Kallikrein 1-related peptidase b16 (Klk1b16) in Mus musculus [P04071]

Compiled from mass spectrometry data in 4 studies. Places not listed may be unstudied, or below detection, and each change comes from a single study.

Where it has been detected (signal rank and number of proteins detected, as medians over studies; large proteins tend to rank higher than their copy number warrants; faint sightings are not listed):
- submandibular gland  no. 7 of 3600 (1 study)
- saliva  no. 50 of 2700 (1 study)
- tear fluid  no. 270 of 1100 (1 study)

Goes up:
- CpG vs mock — MutuDC dendritic cell line from mouse — 3.3x (n=3)
- bafilomycin A1 vs mock — MutuDC dendritic cell line from mouse — 4.5x (n=3)